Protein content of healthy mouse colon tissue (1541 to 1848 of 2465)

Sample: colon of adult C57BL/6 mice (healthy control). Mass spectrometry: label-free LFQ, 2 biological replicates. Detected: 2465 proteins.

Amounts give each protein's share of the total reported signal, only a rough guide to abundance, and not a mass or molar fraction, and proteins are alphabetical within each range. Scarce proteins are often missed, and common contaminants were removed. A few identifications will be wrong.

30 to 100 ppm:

| Symbol | Name |
| --- | --- |
| Abcf1 | ATP-binding cassette sub-family F member 1 |
| Acot2/Acot1 | Acyl-coenzyme A thioesterase 2, mitochondrial |
| Acot9/Acot10 | Acyl-coenzyme A thioesterase 9, mitochondrial |
| Acox1 | Peroxisomal acyl-coenzyme A oxidase 1 |
| Actl6a | Actin-like protein 6A |
| Actr1b | Beta-centractin |
| Aldh4a1 | Delta-1-pyrroline-5-carboxylate dehydrogenase, mitochondrial |
| Ankfy1 | Rabankyrin-5 |
| Anpep | Aminopeptidase N |
| Ap3d1 | AP-3 complex subunit delta-1 |
| Apoa4 | Apolipoprotein A-IV |
| Asns | Asparagine synthetase [glutamine-hydrolyzing] |
| Asph | Aspartyl/asparaginyl beta-hydroxylase |
| Atp2b1/Atp2b2 | Plasma membrane calcium-transporting ATPase 1 |
| Bak1 | Bcl-2 homologous antagonist/killer |
| Bclaf1 | Bcl-2-associated transcription factor 1 |
| C1galt1 | Glycoprotein-N-acetylgalactosamine 3-beta-galactosyltransferase 1 |
| Ca4 | Carbonic anhydrase 4 |
| Cacna2d1 | Voltage-dependent calcium channel subunit alpha-2/delta-1 |
| Capn13 | Calpain-13 |
| Chd4 | Chromodomain-helicase-DNA-binding protein 4 |
| Chgb | Secretogranin-1 |
| Col14a1 | Collagen alpha-1(XIV) chain |
| Cops5 | COP9 signalosome complex subunit 5 |
| Coq9 | Ubiquinone biosynthesis protein COQ9, mitochondrial |
| Csnk1a1 | Casein kinase I isoform alpha |
| Csnk2a1 | Casein kinase II subunit alpha |
| Csrp2 | Cysteine and glycine-rich protein 2 |
| Cybc1 | Cytochrome b-245 chaperone 1 |
| Ddx19a | ATP-dependent RNA helicase DDX19A |
| Ddx21 | Nucleolar RNA helicase 2 |
| Ddx3y | ATP-dependent RNA helicase DDX3Y |
| Ddx46 | Probable ATP-dependent RNA helicase DDX46 |
| Dnajc10 | DnaJ homolog subfamily C member 10 |
| Dpep1 | Dipeptidase 1 |
| Dtx3l | E3 ubiquitin-protein ligase DTX3L |
| Dync1li1 | Cytoplasmic dynein 1 light intermediate chain 1 |
| Dync1li2 | Cytoplasmic dynein 1 light intermediate chain 2 |
| Efemp1 | EGF-containing fibulin-like extracellular matrix protein 1 |
| Eif2a | Eukaryotic translation initiation factor 2A |
| Eif4e | Eukaryotic translation initiation factor 4E |
| Elapor1 | Endosome/lysosome-associated apoptosis and autophagy regulator 1 |
| Erg28 | Ergosterol biosynthetic protein 28 homolog |
| Erp27 | Endoplasmic reticulum resident protein 27 |
| F11r | Junctional adhesion molecule A |
| Fam114a1 | Protein Noxp20 |
| Fam3b | Protein FAM3B |
| Fkbp3 | Peptidyl-prolyl cis-trans isomerase FKBP3 |
| Flii | Protein flightless-1 homolog |
| Flot2 | Flotillin-2 |
| Fscn1 | Fascin |
| Galk2 | N-acetylgalactosamine kinase |
| Galnt4 | Polypeptide N-acetylgalactosaminyltransferase 4 |
| Gart | Trifunctional purine biosynthetic protein adenosine-3 |
| Gclm | Glutamate--cysteine ligase regulatory subunit |
| Gda | Guanine deaminase |
| Gfap | Glial fibrillary acidic protein |
| Glrx3 | Glutaredoxin-3 |
| Gmps | GMP synthase [glutamine-hydrolyzing] |
| Gnai3 | Guanine nucleotide-binding protein G(i) subunit alpha-3 |
| Gpd1 | Glycerol-3-phosphate dehydrogenase [NAD(+)], cytoplasmic |
| Gsta4 | Glutathione S-transferase A4 |
| Gusb | Beta-glucuronidase |
| H2-Aa | H-2 class II histocompatibility antigen, A-U alpha chain |
| H2bu2/H2bc26/H2bc21 | H2B.U histone 2 |
| Hmgb3 | High mobility group protein B3 |
| Hmox2 | Heme oxygenase 2 |
| Hsd17b2 | Estradiol 17-beta-dehydrogenase 2 |
| Hspb6 | Heat shock protein beta-6 |
| Igkv10-96 | Ig kappa chain V-V region HP 93G7 |
| Igtp | Immunity-related GTPase family M protein 3 |
| Impdh2 | Inosine-5'-monophosphate dehydrogenase 2 |
| Itga2 | Integrin alpha-2 |
| Itpa | Inosine triphosphate pyrophosphatase |
| Kif13b | Kinesin-like protein |
| Kpna3/Kpna4 | Importin subunit alpha-4 |
| Lamp1 | Lysosome-associated membrane glycoprotein 1 |
| Lmo7 | Lmo7 protein |
| Mcm3 | DNA replication licensing factor MCM3 |
| Mcm6 | DNA replication licensing factor MCM6 |
| Me1 | NADP-dependent malic enzyme |
| Mpc1 | Mitochondrial pyruvate carrier 1 |
| mt-Nd2 | NADH-ubiquinone oxidoreductase chain 2 |
| Mtch1 | Mitochondrial carrier homolog 1 |
| Mvd | Diphosphomevalonate decarboxylase |
| Nap1l4 | Nucleosome assembly protein 1-like 4 |
| Ncstn | Nicastrin |
| Ndufa11 | NADH dehydrogenase [ubiquinone] 1 alpha subcomplex subunit 11 |
| Ndufa3 | NADH dehydrogenase [ubiquinone] 1 alpha subcomplex subunit 3 |
| Nipsnap1 | Protein NipSnap homolog 1 |
| Parp1 | Poly [ADP-ribose] polymerase 1 |
| Pds5a | Sister chromatid cohesion protein PDS5 homolog A |
| Pepd | Xaa-Pro dipeptidase |
| Pfas | Phosphoribosylformylglycinamidine synthase |
| Pfdn6 | Prefoldin subunit 6 |
| Pgrmc2 | Membrane-associated progesterone receptor component 2 |
| Phf5a | PHD finger-like domain-containing protein 5A |
| Plbd1 | Phospholipase B-like 1 |
| Plin3 | Perilipin-3 |
| Plin4 | Perilipin-4 |
| Plxnb2 | Plexin-B2 |
| Ppp2r2a/Ppp2r2d | Serine/threonine-protein phosphatase 2A 55 kDa regulatory subunit B alpha isoform |
| Ppt1 | Palmitoyl-protein thioesterase 1 |
| Prkag1 | 5'-AMP-activated protein kinase subunit gamma-1 |
| Prmt1 | Protein arginine N-methyltransferase 1 |
| Psip1 | PC4 and SFRS1-interacting protein |
| Psme3 | Proteasome activator complex subunit 3 |
| Ptbp3 | Polypyrimidine tract-binding protein 3 |
| Ptgfrn | Prostaglandin F2 receptor negative regulator |
| Rap1gds1 | Rap1 GTPase-GDP dissociation stimulator 1 |
| Rcc1 | Regulator of chromosome condensation |
| Rcn2 | Reticulocalbin-2 |
| Rpl22l1 | Ribosomal protein eL22-like 1 |
| Rps24 | Small ribosomal subunit protein eS24 |
| Rras2 | Ras-related protein R-Ras2 |
| Sdf4 | 45 kDa calcium-binding protein |
| Sec23ip | SEC23-interacting protein |
| Sf1 | Splicing factor 1 |
| Sf3a2 | Splicing factor 3A subunit 2 |
| Sgpl1 | Sphingosine-1-phosphate lyase 1 |
| Slc44a1 | Choline transporter-like protein 1 |
| Slirp | SRA stem-loop-interacting RNA-binding protein, mitochondrial |
| Smarca5 | SWI/SNF-related matrix-associated actin-dependent regulator of chromatin subfamily A member 5 |
| Smc3 | Structural maintenance of chromosomes protein 3 |
| Snrpc | U1 small nuclear ribonucleoprotein C |
| Sntb2 | Beta-2-syntrophin |
| Srrm1 | Serine/arginine repetitive matrix protein 1 |
| Stk24 | Serine/threonine-protein kinase 24 |
| Stx12 | Syntaxin-12 |
| Sugt1 | Protein SGT1 homolog |
| Sumo1 | Small ubiquitin-related modifier 1 |
| Tbca | Tubulin-specific chaperone A |
| Thop1 | Thimet oligopeptidase |
| Timm44 | Mitochondrial import inner membrane translocase subunit TIM44 |
| Trim25 | E3 ubiquitin/ISG15 ligase TRIM25 |
| Tuba4a | Tubulin alpha-4A chain |
| Uchl1 | Ubiquitin carboxyl-terminal hydrolase isozyme L1 |
| Upp1 | Uridine phosphorylase 1 |
| Vps25 | Vacuolar protein-sorting-associated protein 25 |
| Xdh | Xanthine dehydrogenase/oxidase |

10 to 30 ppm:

| Gene | Protein |
| --- | --- |
| Acbd3 | Golgi resident protein GCP60 |
| Acot13 | Acyl-coenzyme A thioesterase 13 |
| Acsl1 | Long-chain-fatty-acid--CoA ligase 1 |
| Acsl3 | Fatty acid CoA ligase Acsl3 |
| Acyp1 | Acylphosphatase-1 |
| Adam10 | Disintegrin and metalloproteinase domain-containing protein 10 |
| Afdn | Afadin |
| Ago2/Ago1 | Protein argonaute-2 |
| Aip | AH receptor-interacting protein |
| Alcam | CD166 antigen |
| Ap2s1 | AP-2 complex subunit sigma |
| Apoa2 | Apolipoprotein A-II |
| Apoo | MICOS complex subunit Mic26 |
| Aqp1 | Aquaporin-1 |
| Arf6 | ADP-ribosylation factor 6 |
| Arfgef1 | Brefeldin A-inhibited guanine nucleotide-exchange protein 1 |
| Atad3a | ATPase family AAA domain-containing protein 3A |
| Atp13a1 | Endoplasmic reticulum transmembrane helix translocase |
| Bag1 | BAG family molecular chaperone regulator 1 |
| Baiap2l1 | BAR/IMD domain-containing adapter protein 2-like 1 |
| Basp1 | Brain acid soluble protein 1 |
| Cacybp | Calcyclin-binding protein |
| Cap2 | Adenylyl cyclase-associated protein 2 |
| Cbs | Cystathionine beta-synthase |
| Ccar1 | Cell division cycle and apoptosis regulator protein 1 |
| Cd2ap | CD2-associated protein |
| Cd47 | Leukocyte surface antigen CD47 |
| Cd74 | H-2 class II histocompatibility antigen gamma chain |
| Cd82 | CD82 antigen |
| Cela3b | Chymotrypsin-like elastase family member 3B |
| Ces1c | Carboxylesterase 1C |
| Ces1f | Carboxylesterase 1F |
| Ces2c | Acylcarnitine hydrolase |
| Chchd2 | Coiled-coil-helix-coiled-coil-helix domain-containing protein 2 |
| Chmp2a | Charged multivesicular body protein 2a |
| Cisd2 | CDGSH iron-sulfur domain-containing protein 2 |
| Clca4a | Calcium-activated chloride channel regulator 4A |
| Col6a4 | Collagen alpha-4(VI) chain |
| Cops8 | COP9 signalosome complex subunit 8 |
| Coro2a | Coronin-2A |
| Csad | Cysteine sulfinic acid decarboxylase |
| Csnk2b | Casein kinase II subunit beta |
| Cspg4 | Chondroitin sulfate proteoglycan 4 |
| Cyp51a1 | Lanosterol 14-alpha demethylase |
| Dcps | m7GpppX diphosphatase |
| Dcxr | L-xylulose reductase |
| Ddah2 | Putative hydrolase DDAH2 |
| Ddx39a | ATP-dependent RNA helicase DDX39A |
| Dnaja1 | DnaJ homolog subfamily A member 1 |
| Dnajb4 | DnaJ homolog subfamily B member 4 |
| Dnajc11 | DnaJ homolog subfamily C member 11 |
| Dnajc8 | DnaJ homolog subfamily C member 8 |
| Drg2 | Developmentally-regulated GTP-binding protein 2 |
| Dsc2 | Desmocollin-2 |
| Dynlrb1 | Dynein light chain roadblock-type 1 |
| Ecpas | Proteasome adapter and scaffold protein ECM29 |
| Eno3 | Beta-enolase |
| Entpd5 | Ectonucleoside triphosphate diphosphohydrolase 5 |
| Eps8l3 | Epidermal growth factor receptor kinase substrate 8-like protein 3 |
| Fam234a | Protein FAM234A |
| Fam98b | Protein FAM98B |
| Fcgbpl1 | Mucin-2 |
| Fen1 | Flap endonuclease 1 |
| Fis1 | Mitochondrial fission 1 protein |
| Flot1 | Flotillin-1 |
| Fubp3 | Far upstream element (FUSE) binding protein 3 |
| Fxr2 | RNA-binding protein FXR2 |
| G3bp2 | Ras GTPase-activating protein-binding protein 2 |
| Galk1 | Galactokinase |
| Gimap4 | GTPase IMAP family member 4 |
| Gng2 | Guanine nucleotide-binding protein G(I)/G(S)/G(O) subunit gamma-2 |
| Gps1 | COP9 signalosome complex subunit 1 |
| Gstz1 | Maleylacetoacetate isomerase |
| Guk1 | Guanylate kinase |
| Hacd2 | Very-long-chain (3R)-3-hydroxyacyl-CoA dehydratase 2 |
| Hagh | Hydroxyacylglutathione hydrolase, mitochondrial |
| Hcfc1 | Host cell factor 1 |
| Hgs | Hepatocyte growth factor-regulated tyrosine kinase substrate |
| Hnrnph3 | Heterogeneous nuclear ribonucleoprotein H3 |
| Hsd17b13 | 17-beta-hydroxysteroid dehydrogenase 13 |
| Ifi211/Ifi205a | Interferon-activable protein 211 |
| Ifi35 | Interferon-induced 35 kDa protein homolog |
| Ilf3 | Interleukin enhancer-binding factor 3 |
| Ipo7 | Importin-7 |
| Itga3 | Integrin alpha-3 |
| L2hgdh | L-2-hydroxyglutarate dehydrogenase, mitochondrial |
| Lrp1 | Prolow-density lipoprotein receptor-related protein 1 |
| Lsp1 | Lymphocyte-specific protein 1 |
| Lxn | Latexin |
| Magoh/Magohb | Protein mago nashi homolog |
| Mapre2 | Microtubule-associated protein RP/EB family member 2 |
| Mboat7 | Membrane-bound acylglycerophosphatidylinositol O-acyltransferase MBOAT7 |
| Metap1 | Methionine aminopeptidase 1 |
| Mgat4c | Alpha-1,3-mannosyl-glycoprotein 4-beta-N-acetylglucosaminyltransferase C |
| Mob1a/Mob1b | MOB kinase activator 1A |
| Mrpl46 | Large ribosomal subunit protein mL46 |
| Mtx1 | Metaxin-1 |
| Myo18a | Unconventional myosin-XVIIIa |
| Mzb1 | Marginal zone B- and B1-cell-specific protein |
| Ncln | BOS complex subunit NCLN |
| Ndufb4 | NADH dehydrogenase [ubiquinone] 1 beta subcomplex subunit 4 |
| Ndufs8 | NADH dehydrogenase [ubiquinone] iron-sulfur protein 8, mitochondrial |
| Nedd4l | E3 ubiquitin-protein ligase NEDD4-like |
| Nipsnap2 | Protein NipSnap homolog 2 |
| Nipsnap3b | Protein NipSnap homolog 3B |
| Nomo1 | BOS complex subunit NOMO1 |
| Nup93 | Nuclear pore complex protein Nup93 |
| Osbp | Oxysterol-binding protein 1 |
| P2rx4 | P2X purinoceptor 4 |
| Pcsk1n | ProSAAS |
| Pcyox1 | Prenylcysteine oxidase 1 |
| Pde2a | cGMP-dependent 3',5'-cyclic phosphodiesterase |
| Pdhx | Pyruvate dehydrogenase protein X component, mitochondrial |
| Pfkm | ATP-dependent 6-phosphofructokinase, muscle type |
| Pkp2 | Plakophilin-2 |
| Pla2g4a | Cytosolic phospholipase A2 |
| Plpbp | Pyridoxal phosphate homeostasis protein |
| Pnn | Pinin |
| Pon2 | Serum paraoxonase/arylesterase 2 |
| Ppif | Peptidyl-prolyl cis-trans isomerase F, mitochondrial |
| Ppm1a | Protein phosphatase 1A |
| Ppme1 | Protein phosphatase methylesterase 1 |
| Ppp6r3 | Serine/threonine-protein phosphatase 6 regulatory subunit 3 |
| Prg2 | Bone marrow proteoglycan |
| Prkaa1 | 5'-AMP-activated protein kinase catalytic subunit alpha-1 |
| Prnp | Major prion protein |
| Ptpn6 | Tyrosine-protein phosphatase non-receptor type 6 |
| Puf60 | Poly(U)-binding-splicing factor PUF60 |
| Pxn | Paxillin |
| Pygm | Glycogen phosphorylase, muscle form |
| QNG1 | Queuosine 5'-phosphate N-glycosylase/hydrolase |
| Rab27b | Ras-related protein Rab-27B |
| Rab35 | Ras-related protein Rab-35 |
| Rbm47 | RNA-binding protein 47 |
| Rida | 2-iminobutanoate/2-iminopropanoate deaminase |
| Rigi | Antiviral innate immune response receptor RIG-I |
| Rnf40 | E3 ubiquitin-protein ligase BRE1B |
| Sarnp | SAP domain-containing ribonucleoprotein |
| Sec11c | Signal peptidase complex catalytic subunit SEC11C |
| Sec62 | Translocation protein SEC62 |
| Septin6 | Septin-6 |
| Serhl | Serine hydrolase-like protein |
| Serpinb9 | Leukocyte elastase inhibitor |
| Slk | STE20-like serine/threonine-protein kinase |
| Smap1 | Stromal membrane-associated protein 1 |
| Snx9 | Sorting nexin-9 |
| Sptlc2 | Serine palmitoyltransferase 2 |
| Src | Proto-oncogene tyrosine-protein kinase Src |
| St3gal4 | CMP-N-acetylneuraminate-beta-galactosamide-alpha-2,3-sialyltransferase 4 |
| Stoml2 | Stomatin-like protein 2, mitochondrial |
| Stxbp1 | Syntaxin-binding protein 1 |
| Supt16h | FACT complex subunit SPT16 |
| Susd2 | Sushi domain-containing protein 2 |
| Synj2bp | Synaptojanin-2-binding protein |
| Tap2 | Antigen peptide transporter 2 |
| Tcerg1 | Transcription elongation regulator 1 |
| Tial1 | Nucleolysin TIAR |
| Tjp1 | Tight junction protein 1 |
| Tmed5 | Transmembrane emp24 domain-containing protein 5 |
| Tmem214 | Transmembrane protein 214 |
| Tnfaip8 | Tumor necrosis factor alpha-induced protein 8 |
| Trappc3 | Trafficking protein particle complex subunit 3 |
| Ubqln1 | Ubiquilin-1 |
| Ubr4 | E3 ubiquitin-protein ligase UBR4 |
| Uchl3 | Ubiquitin carboxyl-terminal hydrolase isozyme L3 |
| Wasf2 | Actin-binding protein WASF2 |
| Ykt6 | Synaptobrevin homolog YKT6 |
| Znf207 | BUB3-interacting and GLEBS motif-containing protein ZNF207 |